Protein changes in human H157 lung cancer cells treated with AANL-SeNPs selenium nanocomposite

H157 human non-small cell lung cancer cells were treated with AANL-SeNPs, a nanocomposite built on selenium nanoparticles, and compared with untreated cells by label-free mass spectrometry of whole-cell proteins. Selenium is incorporated as the amino acid selenocysteine into a small family of selenoproteins. These include several glutathione peroxidases, which detoxify peroxides and lipid hydroperoxides.

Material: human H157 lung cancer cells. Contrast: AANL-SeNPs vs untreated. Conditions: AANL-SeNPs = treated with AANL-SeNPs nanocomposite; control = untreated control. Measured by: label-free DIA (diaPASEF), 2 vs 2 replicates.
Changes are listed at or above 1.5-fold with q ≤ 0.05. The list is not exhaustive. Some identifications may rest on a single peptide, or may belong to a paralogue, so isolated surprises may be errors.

Of 7224 proteins compared, 4 were higher and none lower in “AANL-SeNPs” than in “control”.

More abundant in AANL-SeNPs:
GPX4 [P36969]: 2.3x, 2/2 agree, q=0.04; GPX1 [P07203]: 2.3x, 2/2 agree, q=0.002; GPX2 [P18283]: 2x, 2/2 agree, q=0.04; SELENOS [Q9BQE4]: 1.6x, 2/2 agree, q=0.04.

All four proteins that rose significantly are selenocysteine-containing selenoproteins: GPX4, GPX1, GPX2 and selenoprotein S. This fits the treatment supplying extra selenium, which limits selenoprotein synthesis. GPX4 protects membranes against lipid peroxidation and ferroptosis.